ell2 RNA polymerase II elongation factor ELL2, Xenopus laevis

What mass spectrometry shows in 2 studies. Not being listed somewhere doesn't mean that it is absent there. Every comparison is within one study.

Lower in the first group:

- Polk depletion vs mock depletion, on UV-C treated sperm chromatin, in chromatin-bound proteins from sperm chromatin incubated in Xenopus laevis egg extract: quantified only in UV mock (n=4)

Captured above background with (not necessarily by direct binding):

- SCAI-N antibody pull-down vs control IgG, in antibody pull-downs from Xenopus laevis egg extract: 3.2x (n=4)
- SCAI-C antibody pull-down vs control IgG, in antibody pull-downs from Xenopus laevis egg extract: 6x (n=4)